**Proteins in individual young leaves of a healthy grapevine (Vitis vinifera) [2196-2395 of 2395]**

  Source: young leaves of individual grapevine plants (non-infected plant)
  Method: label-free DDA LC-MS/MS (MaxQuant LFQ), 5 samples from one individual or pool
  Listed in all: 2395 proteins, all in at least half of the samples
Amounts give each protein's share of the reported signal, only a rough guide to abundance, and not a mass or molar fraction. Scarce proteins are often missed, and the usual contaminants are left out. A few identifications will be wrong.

| Rank | Gene name | Accession | Name | Abundance (ppm) | Found in |
| --- | --- | --- | --- | --- | --- |
| 2196 | VIT_13s0074g00390 | D7UBU8 | Cytochrome P450 77A2 | 5.6 | 3/5 |
| 2197 | VIT_15s0046g02400 | F6I639 | Glycerol-3-phosphate 2-O-acyltransferase 4 | 5.6 | 3/5 |
| 2198 | VIT_09s0002g01630 | D7TZV6 | Band 7 domain-containing protein | 5.6 | 4/5 |
| 2199 | VIT_14s0068g01730 | D7SVM8 | ABC transporter domain-containing protein | 5.5 | 5/5 |
| 2200 | VIT_10s0003g01680 | F6HMB8 | alpha,alpha-trehalose-phosphate synthase (UDP-forming) | 5.5 | 3/5 |
| 2201 | VITISV_020275 | A5ARW9 | Protein CDI | 5.5 | 3/5 |
| 2202 | VIT_08s0032g00600 | D7U8M2 | ubiquitinyl hydrolase 1 | 5.5 | 5/5 |
| 2203 | VITISV_017316 | A5AQP2 | ATP citrate synthase | 5.5 | 4/5 |
| 2204 | VIT_04s0008g07320 | A5AUW4 | protein-serine/threonine phosphatase | 5.4 | 3/5 |
| 2205 | VIT_17s0000g02550 | A5BLU3 | HMG-Y-related protein A | 5.4 | 3/5 |
| 2206 | VITISV_041184 | A5AGD9 | Heat shock cognate 70 kDa protein | 5.4 | 3/5 |
| 2207 | VIT_17s0000g09110 | A5BE36 | 60S ribosomal protein L27a-3 | 5.4 | 3/5 |
| 2208 | VIT_07s0031g00210 | D7SVT7 | Polyadenylate-binding protein | 5.4 | 4/5 |
| 2209 | VIT_11s0016g00700 | F6HGN2 | RRM domain-containing protein | 5.3 | 3/5 |
| 2210 | VIT_13s0067g00490 | F6HCE1 | non-specific serine/threonine protein kinase | 5.3 | 3/5 |
| 2211 | VIT_07s0031g01480 | D7SW49 | Protein heat intolerant 4 | 5.3 | 3/5 |
| 2212 | VIT_05s0077g01840 | D7SYA1 | Ribosomal protein L19 | 5.3 | 4/5 |
| 2213 | VITISV_019335 | A5B426 | Kynurenine formamidase | 5.3 | 3/5 |
| 2214 | VIT_07s0141g00310 | D7SQK2 | Phosphoribulokinase/uridine kinase domain-containing protein | 5.3 | 4/5 |
| 2215 | VIT_06s0009g02510 | F6HAC9 | Proteasome-associated protein ECM29-like | 5.3 | 5/5 |
| 2216 | VIT_07s0005g05850 | D7U3G3 | Uncharacterized protein | 5.3 | 3/5 |
| 2217 | VITISV_021416 | A5ASI5 | Uncharacterized protein | 5.2 | 5/5 |
| 2218 | VIT_02s0025g03150 | F6HUA4 | Nucleoporin autopeptidase | 5.2 | 3/5 |
| 2219 | VIT_19s0014g02460 | F6H232 | Phytocyanin domain-containing protein | 5.2 | 4/5 |
| 2220 | VITISV_021939 | A5BG30 | 26S proteasome non-ATPase regulatory subunit 1 homolog | 5.2 | 3/5 |
| 2221 | VIT_01s0011g00880 | D7T9T0 | Hemimethylated DNA-binding domain-containing protein | 5.2 | 5/5 |
| 2222 | VIT_04s0008g05730 | F6H3I4 | Sucrose-phosphate synthase | 5.2 | 3/5 |
| 2223 | VIT_17s0053g01010 | D7TXT9 | TFIIB-type domain-containing protein | 5.2 | 4/5 |
| 2224 | VIT_04s0008g03800 | F6H2Y4 | La protein 1 | 5.2 | 4/5 |
| 2225 | VIT_06s0004g03690 | D7SKQ2 | glutathione transferase | 5.2 | 4/5 |
| 2226 | VIT_06s0080g01270 | D7TCN5 | MBD domain-containing protein | 5.1 | 3/5 |
| 2227 | VIT_04s0023g01400 | F6GWY4 | Protein phosphatase | 5.1 | 5/5 |
| 2228 | VIT_14s0068g00110 | F6H477 | Protein kinase domain-containing protein | 5.1 | 5/5 |
| 2229 | VIT_02s0025g03190 | F6HUA8 | Uncharacterized protein | 5.1 | 4/5 |
| 2230 | VITISV_003952 | A5AZ61 | Uncharacterized protein | 5.1 | 3/5 |
| 2231 | VIT_00s0965g00010 | F6GZG1 | Magnesium-chelatase subunit ChlD, chloroplastic | 5.1 | 5/5 |
| 2232 | VIT_05s0077g00820 | D7SYJ8 | DUF7906 domain-containing protein | 5 | 3/5 |
| 2233 | VIT_04s0008g06080 | F6H3V1 | Trafficking protein particle complex II-specific subunit 120-like | 5 | 3/5 |
| 2234 | VITISV_009566 | A5BDQ0 | Uncharacterized protein | 5 | 3/5 |
| 2235 | VIT_19s0015g00230 | F6I540 | Zinc transporter 2 | 5 | 5/5 |
| 2236 | VIT_01s0026g00310 | D7TNP9 | AP-1 complex subunit gamma | 5 | 3/5 |
| 2237 | VIT_02s0025g02660 | F6HU78 | Protein GPR107 | 5 | 3/5 |
| 2238 | VIT_13s0106g00230 | F6HVN2 | Uncharacterized protein | 5 | 3/5 |
| 2239 | VIT_12s0142g00330 | D7TR35 | Copper-transporting ATPase PAA1, chloroplastic | 5 | 4/5 |
| 2240 | VIT_12s0035g01920 | D7TGK4 | Methionine S-methyltransferase | 5 | 3/5 |
| 2241 | VIT_08s0058g00370 | D7SQU2 | GYF domain-containing protein | 5 | 5/5 |
| 2242 | VIT_15s0021g00830 | F6GVE3 | 10 kDa chaperonin 1, chloroplastic | 5 | 3/5 |
| 2243 | VIT_15s0048g00750 | D7U7T8 | 4-hydroxy-tetrahydrodipicolinate synthase | 5 | 3/5 |
| 2244 | VIT_06s0004g02370 | F6GU35 | NAD-dependent epimerase/dehydratase domain-containing protein | 5 | 3/5 |
| 2245 | VIT_11s0016g00220 | D7TC79 | glucan endo-1,3-beta-D-glucosidase | 4.9 | 3/5 |
| 2246 | VIT_03s0038g04750 | D7U4I8 | UspA domain-containing protein | 4.9 | 4/5 |
| 2247 | VIT_03s0038g02440 | A5C6S4 | HMA domain-containing protein | 4.9 | 5/5 |
| 2248 | VIT_03s0038g02430 | D7U551 | Histone-binding protein RBBP4-like N-terminal domain-containing protein | 4.9 | 3/5 |
| 2249 | VIT_13s0067g02700 | D7T4E4 | 40S ribosomal protein S26 | 4.8 | 3/5 |
| 2250 | VIT_13s0175g00100 | F6I756 | SUN domain-containing protein | 4.8 | 5/5 |
| 2251 | VIT_15s0048g02190 | D7U7H0 | Plastid lipid-associated protein/fibrillin conserved domain-containing protein | 4.8 | 3/5 |
| 2252 | VIT_03s0038g04560 | A5BRH6 | 40S ribosomal protein S25 | 4.7 | 4/5 |
| 2253 | VIT_14s0083g00460 | D7SMI3 | tryptophan synthase | 4.7 | 3/5 |
| 2254 | VIT_06s0061g00360 | F6GWA2 | Glycosyltransferase | 4.7 | 5/5 |
| 2255 | VIT_12s0035g00840 | F6HK49 | Coiled-coil domain-containing protein 47 | 4.7 | 4/5 |
| 2256 | VIT_05s0020g01080 | F6HE52 | Uncharacterized protein | 4.7 | 5/5 |
| 2257 | VIT_03s0038g02620 | F6I0Z0 | RRM domain-containing protein | 4.6 | 3/5 |
| 2258 | VIT_14s0066g01810 | F6HV24 | Senescence-associated carboxylesterase 101 | 4.6 | 3/5 |
| 2259 | VIT_01s0011g00210 | D7T9Y7 | Cytochrome b5 heme-binding domain-containing protein | 4.6 | 4/5 |
| 2260 | VIT_01s0011g00160 | F6HEZ8 | UDP-arabinopyranose mutase | 4.6 | 3/5 |
| 2261 | VITISV_030762 | A5C5Y4 | GTPase Der | 4.6 | 4/5 |
| 2262 | VIT_07s0129g00610 | F6HSW0 | FRIGIDA-like protein | 4.5 | 5/5 |
| 2263 | VIT_04s0023g00370 | F6GX27 | C3H1-type domain-containing protein | 4.5 | 4/5 |
| 2264 | VIT_01s0011g04990 | A5BL10 | Protein groES | 4.5 | 3/5 |
| 2265 | VIT_12s0142g00440 | D7TMP7 | HVA22-like protein | 4.5 | 5/5 |
| 2266 | VIT_07s0141g00520 | F6HWI4 | Carboxypeptidase | 4.4 | 5/5 |
| 2267 | VIT_06s0004g03700 | F6GTW2 | non-specific serine/threonine protein kinase | 4.4 | 4/5 |
| 2268 | VITISV_040398 | A5BWD1 | Type II peroxiredoxin 1 | 4.4 | 3/5 |
| 2269 | VIT_05s0102g01220 | D7U1W4 | 60S ribosomal protein L38 | 4.4 | 3/5 |
| 2270 | VIT_03s0088g01170 | D7T3J3 | Proline iminopeptidase | 4.3 | 3/5 |
| 2271 | VIT_18s0001g03910 | F6H0M5 | Nitrate reductase | 4.3 | 4/5 |
| 2272 | VIT_19s0085g01090 | D7T103 | Uncharacterized protein | 4.3 | 4/5 |
| 2273 | VITISV_023045 | A5AXH5 | RRM domain-containing protein | 4.3 | 3/5 |
| 2274 | VIT_05s0136g00140 | F6I703 | Protein kinase domain-containing protein | 4.3 | 3/5 |
| 2275 | VIT_02s0025g02480 | D7TVQ3 | Protein kinase domain-containing protein | 4.3 | 5/5 |
| 2276 | PR10.1 | D7SY74 | Bet v I/Major latex protein domain-containing protein | 4.2 | 3/5 |
| 2277 | VIT_17s0000g01780 | A5AH05 | Mitochondrial pyruvate carrier | 4.2 | 3/5 |
| 2278 | VITISV_034305 | A5C1J9 | AT-hook motif nuclear-localized protein | 4.2 | 3/5 |
| 2279 | VIT_04s0023g02690 | D7SP52 | Beta-galactosidase | 4.2 | 3/5 |
| 2280 | VIT_11s0016g05820 | F6HHB1 | Uncharacterized protein | 4.1 | 3/5 |
| 2281 | VIT_07s0031g00650 | A5BA53 | Protein DCL, chloroplastic | 4.1 | 4/5 |
| 2282 | VITISV_030592 | A5B2R5 | Methyltransferase | 4.1 | 3/5 |
| 2283 | VIT_14s0066g02390 | F6HV68 | Alpha-mannosidase | 4.1 | 3/5 |
| 2284 | VIT_18s0001g10510 | E0CPV6 | Thioredoxin-like 4, chloroplastic | 4 | 4/5 |
| 2285 | VIT_13s0067g01510 | F6HC92 | Bacterial surface antigen (D15) domain-containing protein | 4 | 4/5 |
| 2286 | VITISV_029655 | A5BP39 | protein-serine/threonine phosphatase | 4 | 5/5 |
| 2287 | VIT_13s0067g02060 | D7T4I1 | Lipoyl-binding domain-containing protein | 3.9 | 3/5 |
| 2288 | VIT_17s0000g01270 | D7SGZ8 | Ubiquitin-like 1-activating enzyme E1A | 3.9 | 3/5 |
| 2289 | VIT_08s0007g02960 | D7TJA3 | PX domain-containing protein | 3.9 | 5/5 |
| 2290 | VITISV_019852 | A5C8P4 | Protein kinase domain-containing protein | 3.9 | 4/5 |
| 2291 | VIT_08s0032g00460 | F6I3N1 | Aminotransferase-like plant mobile domain-containing protein | 3.9 | 3/5 |
| 2292 | VIT_11s0118g00800 | F6HCJ0 | Homeobox protein knotted-1-like 3 | 3.9 | 3/5 |
| 2293 | VITISV_041912 | A5AFS2 | Vacuolar protein sorting-associated protein 35 | 3.9 | 3/5 |
| 2294 | VIT_12s0121g00230 | F6I6R4 | Fibronectin type III-like domain-containing protein | 3.9 | 3/5 |
| 2295 | VITISV_033029 | A5B6G0 | Uncharacterized protein | 3.9 | 4/5 |
| 2296 | VIT_07s0104g00370 | F6HQ64 | Isoamylase 2, chloroplastic | 3.8 | 3/5 |
| 2297 | VIT_14s0068g00800 | D7SVE8 | t-SNARE coiled-coil homology domain-containing protein | 3.8 | 5/5 |
| 2298 | VIT_04s0044g01180 | F6I0F3 | AAA+ ATPase domain-containing protein | 3.8 | 4/5 |
| 2299 | VIT_05s0020g01830 | A7NW79 | CASP-like protein 1D1 | 3.7 | 5/5 |
| 2300 | VIT_00s0349g00060 | E0CU57 | HTH La-type RNA-binding domain-containing protein | 3.7 | 3/5 |
| 2301 | VIT_07s0104g01250 | F6HQ23 | Flavin-containing monooxygenase | 3.7 | 3/5 |
| 2302 | VIT_03s0038g02200 | D7U572 | Peptidyl-prolyl cis-trans isomerase | 3.7 | 3/5 |
| 2303 | VIT_05s0094g00850 | F6HB29 | Phosphoinositide phosphatase SAC9 | 3.7 | 3/5 |
| 2304 | VIT_03s0110g00350 | D7TR21 | Tetraketide alpha-pyrone reductase 1 | 3.6 | 4/5 |
| 2305 | VIT_12s0028g03770 | A5C1N0 | DNA-directed RNA polymerase subunit beta | 3.6 | 3/5 |
| 2306 | VIT_04s0023g00080 | D7SPU4 | Protein LUTEIN DEFICIENT 5, chloroplastic | 3.6 | 3/5 |
| 2307 | VITISV_029831 | A5BQN4 | Amidase domain-containing protein | 3.5 | 3/5 |
| 2308 | VIT_17s0000g00960 | F6GSZ6 | DEK-C domain-containing protein | 3.5 | 5/5 |
| 2309 | VIT_08s0007g06830 | F6HLH1 | Uncharacterized protein | 3.5 | 5/5 |
| 2310 | VIT_14s0066g00340 | F6HUT8 | GHMP kinase N-terminal domain-containing protein | 3.5 | 3/5 |
| 2311 | VIT_08s0007g03940 | F6HKH5 | C2H2-type domain-containing protein | 3.5 | 4/5 |
| 2312 | VIT_18s0001g06900 | D7TLI7 | GST N-terminal domain-containing protein | 3.5 | 3/5 |
| 2313 | VIT_05s0094g00800 | F6HB26 | U5 small nuclear ribonucleoprotein 40 kDa protein | 3.4 | 3/5 |
| 2314 | VIT_02s0025g04310 | F6HUG9 | Thaumatin-like protein | 3.4 | 3/5 |
| 2315 | VIT_00s0252g00050 | F6HS73 | Uncharacterized protein | 3.4 | 3/5 |
| 2316 | VIT_02s0025g04840 | D7TWB2 | Nudix hydrolase domain-containing protein | 3.4 | 4/5 |
| 2317 | VIT_15s0046g02160 | D7UCE5 | AB hydrolase-1 domain-containing protein | 3.4 | 3/5 |
| 2318 | VIT_15s0048g01850 | F6I323 | GH16 domain-containing protein | 3.4 | 4/5 |
| 2319 | VIT_15s0046g03400 | F6I6I4 | Uncharacterized protein | 3.3 | 3/5 |
| 2320 | VIT_07s0104g01030 | D7TP64 | Serine/threonine-protein phosphatase | 3.3 | 4/5 |
| 2321 | VIT_12s0055g01130 | D7STF3 | Protein phosphatase | 3.3 | 4/5 |
| 2322 | VITISV_032053 | A5B5J0 | YTH domain-containing family protein | 3.3 | 4/5 |
| 2323 | VITISV_041068 | A5BPR3 | ABC transporter domain-containing protein | 3.3 | 5/5 |
| 2324 | VIT_09s0002g04170 | F6HYD8 | Malonate--CoA ligase | 3.3 | 5/5 |
| 2325 | VIT_00s0317g00130 | F6HRR8 | 60S ribosomal protein L35 | 3.3 | 3/5 |
| 2326 | VIT_01s0011g05630 | A5B7Q8 | UBC core domain-containing protein | 3.2 | 4/5 |
| 2327 | VIT_08s0058g01480 | F6GXV8 | mannan endo-1,4-beta-mannosidase | 3.2 | 3/5 |
| 2328 | VIT_07s0031g00600 | D7SVX4 | RRM domain-containing protein | 3.2 | 3/5 |
| 2329 | VITISV_007757 | A5AIK5 | non-specific serine/threonine protein kinase | 3.1 | 4/5 |
| 2330 | VITISV_026200 | A5AD75 | Phosphoglycerate mutase-like protein 1 | 3.1 | 5/5 |
| 2331 | VIT_11s0016g05270 | A5AJ89 | BSD2 cysteine rich domain-containing protein | 3.1 | 3/5 |
| 2332 | VIT_01s0026g01470 | F6HPG1 | Glycine-rich protein | 3 | 3/5 |
| 2333 | VIT_08s0056g01170 | F6HMX3 | RanBP2-type domain-containing protein | 3 | 3/5 |
| 2334 | VIT_00s0231g00040 | F6HRH5 | RIN4 pathogenic type III effector avirulence factor Avr cleavage site domain-containing protein | 3 | 3/5 |
| 2335 | VITISV_005641 | A5C8A7 | DnaJ protein-like | 3 | 3/5 |
| 2336 | VIT_03s0088g00630 | F6HBP2 | Uncharacterized protein | 3 | 4/5 |
| 2337 | VIT_11s0016g02170 | F6HGW0 | Histone-binding protein RBBP4-like N-terminal domain-containing protein | 2.9 | 3/5 |
| 2338 | VIT_09s0002g01560 | D7TZU9 | LsmAD domain-containing protein | 2.9 | 3/5 |
| 2339 | VIT_07s0031g02950 | F6H4H0 | Ammonium transporter | 2.9 | 4/5 |
| 2340 | VIT_07s0005g04890 | F6HZU2 | Glutathione S-transferase | 2.9 | 3/5 |
| 2341 | VIT_14s0066g01380 | F6HV00 | Photosystem I assembly factor PSA3, chloroplastic | 2.9 | 3/5 |
| 2342 | VIT_07s0031g01770 | F6H4B6 | VDE lipocalin domain-containing protein | 2.8 | 5/5 |
| 2343 | VIT_03s0038g02230 | F6I109 | Subtilisin-like protease SBT1.6 | 2.8 | 3/5 |
| 2344 | VIT_08s0007g00480 | D7THM8 | Oxysterol-binding protein-related protein 3C | 2.8 | 3/5 |
| 2345 | VIT_05s0077g02310 | D7SYE1 | Uncharacterized protein | 2.7 | 4/5 |
| 2346 | VIT_19s0135g00100 | D7SX32 | 60S ribosomal protein L18a | 2.7 | 3/5 |
| 2347 | VIT_14s0068g01300 | D7SVJ4 | Aminotransferase class I/classII large domain-containing protein | 2.7 | 3/5 |
| 2348 | VIT_14s0128g00100 | F6HYX7 | FAM86 N-terminal domain-containing protein | 2.7 | 3/5 |
| 2349 | VIT_01s0026g01970 | F6HPE0 | RRM domain-containing protein | 2.7 | 5/5 |
| 2350 | VITISV_010071 | A5AE12 | Nucleoid-associated protein | 2.6 | 5/5 |
| 2351 | VIT_07s0141g00320 | F6HWH8 | 2Fe-2S ferredoxin-type domain-containing protein | 2.6 | 5/5 |
| 2352 | VIT_14s0066g00610 | F6HUV7 | Titin-like | 2.6 | 3/5 |
| 2353 | VIT_07s0141g00040 | D7TYQ3 | protein-serine/threonine phosphatase | 2.6 | 3/5 |
| 2354 | VIT_16s0022g01860 | F6HAK2 | Cleavage and polyadenylation specificity factor 160 kDa subunit | 2.5 | 3/5 |
| 2355 | VITISV_041117 | A5BIT6 | Cytochrome P450 704C1 | 2.5 | 5/5 |
| 2356 | VIT_18s0076g00310 | F6GYV0 | Eukaryotic translation initiation factor 5B | 2.5 | 4/5 |
| 2357 | VIT_08s0007g07010 | A5AKQ7 | 60S ribosomal protein L21-1 | 2.5 | 3/5 |
| 2358 | VIT_02s0012g00310 | D7TTJ0 | Lon protease homolog 2, peroxisomal | 2.5 | 4/5 |
| 2359 | VIT_17s0000g05720 | F6GTA4 | Uncharacterized protein | 2.5 | 5/5 |
| 2360 | VIT_08s0032g00100 | D7U8I3 | SHSP domain-containing protein | 2.3 | 3/5 |
| 2361 | VITISV_036229 | A5AN90 | Serine aminopeptidase S33 domain-containing protein | 2.3 | 5/5 |
| 2362 | VIT_06s0004g03100 | D7SKW2 | MLO-like protein | 2.3 | 3/5 |
| 2363 | VIT_18s0001g01830 | F6H0I3 | NAD(+) kinase | 2.2 | 3/5 |
| 2364 | VIT_02s0012g01790 | F6HT63 | SEC7 domain-containing protein | 2.2 | 5/5 |
| 2365 | VIT_14s0006g03240 | D7TT51 | RCC1-like domain-containing protein | 2.2 | 3/5 |
| 2366 | VIT_02s0025g01750 | D7TVI6 | Cellulose synthase-like protein G3 | 2.2 | 3/5 |
| 2367 | VIT_19s0015g00920 | A5APB9 | Heterogeneous nuclear ribonucleoprotein 27C | 2.2 | 3/5 |
| 2368 | VIT_01s0127g00070 | F6HHT1 | High affinity nitrate transporter 2.5 | 2.2 | 3/5 |
| 2369 | VIT_05s0049g01770 | F6H8U4 | Eukaryotic translation initiation factor isoform 4E | 2.2 | 3/5 |
| 2370 | grip32 | Q9M4H2 | Putative ripening-related protein | 2.2 | 5/5 |
| 2371 | VITISV_013713 | A5BN47 | Integrase catalytic domain-containing protein | 2.1 | 5/5 |
| 2372 | VIT_03s0038g04360 | F6I0N0 | MPN domain-containing protein | 2 | 3/5 |
| 2373 | VIT_08s0056g01150 | D7TL34 | NADH-cytochrome b5 reductase | 2 | 3/5 |
| 2374 | VIT_12s0055g00900 | D7STD2 | Uncharacterized protein | 1.9 | 5/5 |
| 2375 | VIT_01s0150g00640 | F6HJ98 | Uncharacterized protein | 1.7 | 3/5 |
| 2376 | VIT_14s0030g00430 | D7TUZ6 | Uncharacterized protein | 1.4 | 3/5 |
| 2377 | VIT_09s0002g00970 | F6HXU9 | 40S ribosomal protein S29 | 1.4 | 4/5 |
| 2378 | VITISV_007014 | A5C436 | Proton pump-interactor 1 | 1.3 | 4/5 |
| 2379 | VIT_01s0026g01010 | F6HPJ0 | Histone deacetylase interacting domain-containing protein | 1.3 | 5/5 |
| 2380 | VIT_01s0011g01490 | D7T9M5 | Protein kinase domain-containing protein | 1.3 | 4/5 |
| 2381 | VIT_17s0000g06420 | D7SI93 | J domain-containing protein | 1.2 | 3/5 |
| 2382 | VITISV_019370 | A5BGC0 | SHSP domain-containing protein | 1.2 | 4/5 |
| 2383 | VIT_07s0005g02990 | D7U2W9 | t-SNARE coiled-coil homology domain-containing protein | 1.1 | 4/5 |
| 2384 | vpp2 | Q84L25 | Vacuolar pyrophosphatase | 1.1 | 4/5 |
| 2385 | VIT_08s0105g00460 | D7SY23 | Acyl-coenzyme A oxidase 4, peroxisomal | 1.1 | 3/5 |
| 2386 | VIT_02s0025g01170 | F6HUS2 | NAB domain-containing protein | 1 | 3/5 |
| 2387 | VIT_07s0005g00210 | D7U270 | Thiamine pyrophosphokinase | 0.96 | 3/5 |
| 2388 | VIT_08s0040g01630 | F6HR38 | Translin | 0.88 | 3/5 |
| 2389 | VIT_14s0068g01640 | F6H461 | 60S ribosomal protein L7a | 0.82 | 4/5 |
| 2390 | atpH | Q0ZJ33 | ATP synthase subunit c, chloroplastic | 0.75 | 3/5 |
| 2391 | VIT_18s0001g13370 | E0CPG6 | Uncharacterized protein | 0.72 | 3/5 |
| 2392 | VITISV_030076 | A5B3N8 | Uncharacterized protein | 0.71 | 4/5 |
| 2393 | VIT_04s0023g00290 | F6GX29 | ABC transporter domain-containing protein | 0.69 | 3/5 |
| 2394 | VIT_07s0205g00110 | F6GYY7 | starch synthase | 0.41 | 3/5 |
| 2395 | VIT_02s0012g01090 | F6HTA5 | Smr domain-containing protein | 0.35 | 3/5 |